**Small molecules identified in untreated Bacillus subtilis cultures**

Bacillus subtilis, a soil bacterium widely used as a model Gram-positive organism, was grown without any added compound. These cultures are the untreated controls of an experiment that exposed the bacterium to the sulfonamide antibiotics sulfamethoxazole and sulfadimethoxine and to the carbamate herbicide asulam, to look for microbial transformation of these chemicals. Compounds were named by matching fragmentation spectra against reference libraries.

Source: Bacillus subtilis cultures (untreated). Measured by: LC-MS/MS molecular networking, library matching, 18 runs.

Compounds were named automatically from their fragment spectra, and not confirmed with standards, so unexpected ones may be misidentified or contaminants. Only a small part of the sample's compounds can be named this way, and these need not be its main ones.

  C10:0 N-Acyl arginine — identified in 18 of 18 runs
  Phe-C8:0 — identified in 18 of 18 runs
  C10:0 N-Acyl tyrosine — identified in 17 of 18 runs
  Indole-3-carboxylic acid — identified in 17 of 18 runs
  Tyr-C8:0 — identified in 16 of 18 runs
  Trp-C8:0 — identified in 15 of 18 runs

Most of the matched compounds are N-acyl amino acids, in which a medium-chain fatty acid (eight or ten carbons) is linked to arginine, phenylalanine, tyrosine or tryptophan. Such lipoamino acids are made by many bacteria. Library matches cannot tell apart isomers with the same fragments, so the exact chain structure and attachment point are tentative.